# Rattus norvegicus Mroh1 Maestro heat-like repeat family member 1

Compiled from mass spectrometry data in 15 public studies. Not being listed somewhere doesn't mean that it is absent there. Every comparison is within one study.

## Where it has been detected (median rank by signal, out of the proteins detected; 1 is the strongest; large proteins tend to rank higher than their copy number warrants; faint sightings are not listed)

prostate | rank 1400 of 3900 (1 study)
heart | rank 2000 of 5500 (4 studies, 1500 to 3900)
kidney | rank 2600 of 7600 (2 studies, 1300 to 3900)
spermatids | rank 2200 of 4200 (1 study)
spermatocytes | rank 2200 of 4300 (1 study)
NR8383 cells | rank 2700 of 6000 (1 study)
heart left ventricle | rank 2600 of 3900 (1 study)
Sertoli cells | rank 2800 of 4400 (1 study)
kidney tubules | rank 3400 of 5900 (1 study)
neurointermediate lobe of pituitary | rank 4100 of 7300 (2 studies, 3800 to 4300)
frontal cortex | rank 4400 of 6700 (1 study)
INS-1E cells | rank 5700 of 10000 (1 study)

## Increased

membrane-enriched fraction of rat L6 myoblast cell line differentiated into myotubes; 7-day myotubes vs undifferentiated myoblasts: 1.3× (n=3)